# A0A9L0RWE3 – Copper transport protein ATOX1, Equus caballus

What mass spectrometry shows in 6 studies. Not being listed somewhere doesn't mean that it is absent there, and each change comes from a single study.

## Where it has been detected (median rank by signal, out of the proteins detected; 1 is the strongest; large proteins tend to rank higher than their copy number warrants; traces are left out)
endometrium  rank 92 of 2000 (1 study)
yolk sac fluid  rank 88 of 660 (1 study)
right atrium  rank 460 of 3000 (1 study)
left ventricle  rank 450 of 2700 (1 study)
left atrium  rank 520 of 3100 (1 study)
deep digital flexor tendon  rank 1200 of 3900 (1 study)
common digital extensor tendon  rank 1300 of 3800 (1 study)
articular cartilage  rank 1100 of 3000 (1 study)
superficial digital flexor tendon  rank 1400 of 4600 (1 study)
myofibroblasts  rank 1700 of 3200 (1 study)